**rps-7 – Small ribosomal subunit protein eS7, Caenorhabditis elegans**

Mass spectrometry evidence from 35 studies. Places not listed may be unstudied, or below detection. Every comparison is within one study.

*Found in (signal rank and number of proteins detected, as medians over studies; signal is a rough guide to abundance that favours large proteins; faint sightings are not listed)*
- gonad — rank 43 of 2500 (1 study)
- whole organism — rank 68 of 4100 (6 studies, 28 to 170)
- whole body — rank 80 of 4900 (10 studies, middle half 57 to 120)
- gravid adult — rank 67 of 3400 (1 study)
- adult worm — rank 59 of 2100 (1 study)
- intestine — rank 63 of 2100 (1 study)
- L4 larva — rank 86 of 3800 (2 studies, 22 to 150)
- larva — rank 83 of 3300 (1 study)
- embryo — rank 64 of 1900 (1 study)
- germline — rank 44 of 720 (1 study)
- whole animal — rank 140 of 4700 (4 studies, 33 to 520)
- whole worm — rank 90 of 1400 (1 study)
- dauer larva — rank 260 of 3100 (1 study)
- young adult — rank 280 of 3000 (4 studies, 48 to 460)

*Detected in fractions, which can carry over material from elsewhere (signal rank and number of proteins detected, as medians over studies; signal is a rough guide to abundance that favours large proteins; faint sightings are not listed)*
- L4 larva, mitochondria — rank 21 of 5900 (1 study)
- whole animal, polysomes — rank 77 of 2900 (1 study)
- whole animal, insoluble fraction — rank 96 of 3900 (1 study)
- whole-animal lysate, insoluble fraction — rank 120 of 2700 (1 study)
- whole-animal lysate, soluble fraction — rank 160 of 4000 (1 study)

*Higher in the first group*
- whole daf-2(e1370) mutant Caenorhabditis elegans larvae; L3 larvae (exiting dauer) vs dauer larvae: 3.9× (n=3)
- insoluble fraction of lysate from non-synchronized hsp-17 deletion Caenorhabditis elegans heated at 37 °C; added Hsp16.2 vs no added chaperone: 2.6× (n=4)

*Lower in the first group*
- single whole adult Caenorhabditis elegans worms; adult day 10 vs adult day 1: 4.1× (n=10)
- single whole adult Caenorhabditis elegans worms; adult day 5 vs adult day 1: 4.4× (n=11)
- insoluble protein aggregates from Caenorhabditis elegans; day 6 vs day 0, wild type: 1.9× (n=3)
- soluble fraction of lysate from non-synchronized hsp-17 deletion Caenorhabditis elegans heated at 37 °C; added Hsp17 vs no added chaperone: 1.6× (n=4)
- whole adult C. elegans worms; day 5 vs day 1 of adulthood, wild type: 3.4× (n=4)
- whole adult C. elegans worms; day 15 vs day 1 of adulthood, wild type: 3.9× (n=4)
- whole adult C. elegans worms; daf-2(e1370) vs wild type, both at day 15 of adulthood: 1.7× (n=4)
- whole adult Caenorhabditis elegans worms fed E. coli HT115; tif-1A RNAi vs control RNAi at adult day 12: 1.7× (n=5)
- whole adult Caenorhabditis elegans worms fed E. coli HT115; adult day 12 vs adult day 2, both control RNAi: 1.6× (n=5)
- whole wild-type Caenorhabditis elegans worms grown on E. coli; metformin (100 mM) vs untreated, in wild-type worms: 1.7× (n=3)

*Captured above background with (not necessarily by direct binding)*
- anti-GFP pull-downs from RNase-treated embryo extracts of C. elegans expressing SUT-1::GFP; SUT-1::GFP pull-down vs control beads, RNase-treated extract: 5.2× (n=3)
- TurboID proximity-labelling pull-downs from adult Caenorhabditis elegans; TurboID::PRG-1 pull-down vs TurboID::PIE-1 3'UTR control: 2.6× (n=3)